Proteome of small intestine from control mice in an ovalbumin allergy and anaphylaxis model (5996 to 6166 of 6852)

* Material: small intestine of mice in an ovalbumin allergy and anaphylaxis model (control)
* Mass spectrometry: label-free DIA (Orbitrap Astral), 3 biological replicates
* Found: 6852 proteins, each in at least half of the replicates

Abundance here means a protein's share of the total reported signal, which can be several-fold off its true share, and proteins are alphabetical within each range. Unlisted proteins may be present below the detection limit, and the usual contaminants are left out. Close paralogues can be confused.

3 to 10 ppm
Abhd13 (Protein ABHD13); Adck1 (AarF domain-containing protein kinase 1); Adcy6 (Adenylate cyclase type 6); Adprm (Manganese-dependent ADP-ribose/CDP-alcohol diphosphatase); Ahsa2 (Activator of 90 kDa heat shock protein ATPase homolog 2); Amt (Aminomethyltransferase, mitochondrial); Ank1 (Ankyrin-1); Ano7 (Anoctamin-7); Ap3m2 (AP-3 complex subunit mu-2); Aqp4 (Aquaporin-4).
Arap2 (Arf-GAP with Rho-GAP domain, ANK repeat and PH domain-containing protein 2); Arfgap1 (ADP-ribosylation factor GTPase-activating protein 1); Arhgap25 (Rho GTPase-activating protein 25); Arhgap42 (Rho GTPase-activating protein 42); Arvcf (Splicing regulator ARVCF); Atp6ap2 (Renin receptor); Bltp2 (Bridge-like lipid transfer protein family member 2); Btbd9 (BTB/POZ domain-containing protein 9); C1qc (Complement C1q subcomponent subunit C); Calcoco1 (Calcium-binding and coiled-coil domain-containing protein 1).
Ccnt1 (Cyclin-T1); Cd109 (CD109 antigen); Cd93 (Complement component C1q receptor); Cdh5 (Cadherin-5); Cebpzos (Protein CEBPZOS); Cftr (Cystic fibrosis transmembrane conductance regulator); Cldn2 (Claudin-2); Cnep1r1 (Nuclear envelope phosphatase-regulatory subunit 1); Cnot6l (CCR4-NOT transcription complex subunit 6-like); COA4 (Cytochrome c oxidase assembly factor 4 homolog, mitochondrial).
Cpeb2 (Cytoplasmic polyadenylation element-binding protein 2); Cptp (Ceramide-1-phosphate transfer protein); Ctc1 (CST complex subunit CTC1); Ctdspl (CTD small phosphatase-like protein); Dapk2 (Death-associated protein kinase 2); Dipk2a (Divergent protein kinase domain 2A); Dnajc17 (DnaJ homolog subfamily C member 17); Dnajc21 (DnaJ homolog subfamily C member 21); Dnajc22 (DnaJ homolog subfamily C member 22); Dnase1l3 (Deoxyribonuclease gamma).
Dnmbp (Dynamin-binding protein); Eif4e3 (Eukaryotic translation initiation factor 4E type 3); Elavl3 (ELAV-like protein 3); Fam118b (Protein FAM118B); Fam83g (Protein FAM83G); Fbn2 (Fibrillin-2); Fhip1b (FHF complex subunit HOOK-interacting protein 1B); Ftsj3 (pre-rRNA 2'-O-ribose RNA methyltransferase FTSJ3); Fzd2 (Frizzled-2); Fzd7 (Frizzled-7).
Gabpb1 (GA-binding protein subunit beta-1); Gcg (Pro-glucagon); Ggt6 (Glutathione hydrolase 6); Gip (Gastric inhibitory polypeptide); Gja1 (Gap junction alpha-1 protein); Gle1 (mRNA export factor GLE1); Glmn (Glomulin); Gtf2h3 (General transcription factor IIH subunit 3); Habp2 (Factor VII-activating protease); Hmg20a (High mobility group protein 20A).
Ibtk (Inhibitor of Bruton tyrosine kinase); Ift25 (Intraflagellar transport protein 25 homolog); Igf1r (Insulin-like growth factor 1 receptor); Il13ra1 (Interleukin-13 receptor subunit alpha-1); Inf2 (Inverted formin-2); Ints6 (Integrator complex subunit 6); Irak2 (Interleukin-1 receptor-associated kinase-like 2); Itga11 (Integrin alpha-11); Jagn1 (Protein jagunal homolog 1); Jak2 (Tyrosine-protein kinase JAK2).
Kcmf1 (E3 ubiquitin-protein ligase KCMF1); Khdrbs3 (KH domain-containing, RNA-binding, signal transduction-associated protein 3); Kifap3 (Kinesin-associated protein 3); Lcn2 (Neutrophil gelatinase-associated lipocalin); Ldlrap1 (Low density lipoprotein receptor adapter protein 1); Leng8 (Leukocyte receptor cluster member 8 homolog); Lipt2 (Octanoyl-[acyl-carrier-protein]:protein N-octanoyltransferase LIPT2, mitochondrial); Mapda (N6-Methyl-AMP deaminase); Mbd3 (Methyl-CpG-binding domain protein 3); Med15 (Mediator of RNA polymerase II transcription subunit 15).
Mettl14 (N(6)-adenosine-methyltransferase non-catalytic subunit METTL14); Micall1 (MICAL-like protein 1); Myo1f (Unconventional myosin-If); Nbn (Nibrin); Ndst1 (Bifunctional heparan sulfate N-deacetylase/N-sulfotransferase 1); Nectin3 (Nectin-3); Nelfe (Negative elongation factor E); Nop14 (Nucleolar protein 14); Orc4 (Origin recognition complex subunit 4); Otulin (Ubiquitin thioesterase otulin).
P01636 (Ig kappa chain V-V region MOPC 149); P01675 (Ig kappa chain V-VI region XRPC 44); P4ha2 (Prolyl 4-hydroxylase subunit alpha-2); Pcmtd2 (Protein-L-isoaspartate O-methyltransferase domain-containing protein 2); Pdcd2 (Programmed cell death protein 2); Pdgfrb (Platelet-derived growth factor receptor beta); Phkb (Phosphorylase b kinase regulatory subunit beta); Phkg2 (Phosphorylase b kinase gamma catalytic chain, liver/testis isoform); Pih1d1 (PIH1 domain-containing protein 1); Pik3ip1 (Phosphoinositide-3-kinase-interacting protein 1).
Plcb1 (1-phosphatidylinositol 4,5-bisphosphate phosphodiesterase beta-1); Ppip5k1 (Inositol hexakisphosphate and diphosphoinositol-pentakisphosphate kinase 1); Ppp1r11 (E3 ubiquitin-protein ligase PPP1R11); Ppp4r3b (Serine/threonine-protein phosphatase 4 regulatory subunit 3B); Prap1 (Proline-rich acidic protein 1); Prkcz (Protein kinase C zeta type); Ptpre (Receptor-type tyrosine-protein phosphatase epsilon); Ptprn2 (Receptor-type tyrosine-protein phosphatase N2); Q9D937 (Uncharacterized protein C11orf98 homolog); Raf1 (RAF proto-oncogene serine/threonine-protein kinase).
Ralgapa1 (Ral GTPase-activating protein subunit alpha-1); Rbm34 (RNA-binding protein 34); Rbm4/Rbm4b (RNA-binding protein 4); Recql (ATP-dependent DNA helicase Q1); Rmdn2 (Regulator of microtubule dynamics protein 2); Rnf31 (E3 ubiquitin-protein ligase RNF31); Ror1 (Inactive tyrosine-protein kinase transmembrane receptor ROR1); Saraf (Store-operated calcium entry-associated regulatory factor); Sash1 (SAM and SH3 domain-containing protein 1); Sema4g (Semaphorin-4G).
Septin3 (Neuronal-specific septin-3); Serpina1b (Alpha-1-antitrypsin 1-2); Serpinf1 (Pigment epithelium-derived factor); Sfswap (Splicing factor, suppressor of white-apricot homolog); Sh3bgr (SH3 domain-binding glutamic acid-rich protein); Sh3pxd2b (SH3 and PX domain-containing protein 2B); Sik3 (Serine/threonine-protein kinase SIK3); Sirt1 (NAD-dependent protein deacetylase sirtuin-1); Slc10a2 (Ileal sodium/bile acid cotransporter); Slc18a3 (Vesicular acetylcholine transporter).
Slc7a5 (Large neutral amino acids transporter small subunit 1); Slfn5 (Schlafen family member 5); Smarcad1 (SWI/SNF-related matrix-associated actin-dependent regulator of chromatin subfamily A containing DEAD/H box 1); Smim14 (Small integral membrane protein 14); St6galnac2 (Alpha-N-acetylgalactosaminide alpha-2,6-sialyltransferase 2); Steep1 (STING ER exit protein); Stx16 (Syntaxin-16); Tbc1d4 (TBC1 domain family member 4); Tent5c (Terminal nucleotidyltransferase 5C); Tgfbrap1 (Transforming growth factor-beta receptor-associated protein 1).
Timm29 (Mitochondrial import inner membrane translocase subunit Tim29); Tmem69 (Transmembrane protein 69); Tmsb4x (Thymosin beta-4); Tnrc6b (Trinucleotide repeat-containing gene 6B protein); Tor2a (Torsin-2A); Trim3 (Tripartite motif-containing protein 3); Trim34a (E3 ubiquitin-protein ligase TRIM34A); Tspan2 (Tetraspanin-2); Tspan31 (Tetraspanin-31); Ttc17 (Tetratricopeptide repeat protein 17).
Ttc33 (Tetratricopeptide repeat protein 33); Ttc5 (Tetratricopeptide repeat protein 5); Ttc7b (Tetratricopeptide repeat protein 7B); Tuft1 (Tuftelin); Tut1 (Speckle targeted PIP5K1A-regulated poly(A) polymerase); Ubr7 (Putative E3 ubiquitin-protein ligase UBR7); Uhrf2 (E3 ubiquitin-protein ligase UHRF2); Uros (Uroporphyrinogen-III synthase); Usf2 (Upstream stimulatory factor 2); Utp25 (U3 small nucleolar RNA-associated protein 25 homolog).
Vangl1 (Vang-like protein 1); Vcam1 (Vascular cell adhesion protein 1); Wdhd1 (WD repeat and HMG-box DNA-binding protein 1); Wdr55 (WD repeat-containing protein 55); Wdr70 (WD repeat-containing protein 70); Wipf2 (WAS/WASL-interacting protein family member 2); Xpo6 (Exportin-6); Zdhhc6 (Palmitoyltransferase ZDHHC6); Zfand1 (AN1-type zinc finger protein 1); Zfyve1 (Zinc finger FYVE domain-containing protein 1).
Znf22 (Zinc finger protein 22).